LOC100196671 (phosphopyruvate hydratase), Salmo salar [A0A1S2X522]

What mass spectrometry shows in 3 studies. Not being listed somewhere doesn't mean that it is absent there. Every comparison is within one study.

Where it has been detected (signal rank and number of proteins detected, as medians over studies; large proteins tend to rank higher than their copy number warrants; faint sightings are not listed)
* foodcrust | #5 of 190 (1 study)
* pituitary gland | #170 of 9400 (1 study)
* blood serum | #66 of 440 (1 study)
* medulla oblongata | #1400 of 9100 (1 study)
* telencephalon | #1600 of 9700 (1 study)
* cerebellum | #2100 of 9300 (1 study)
* optic tectum | #2200 of 9400 (1 study)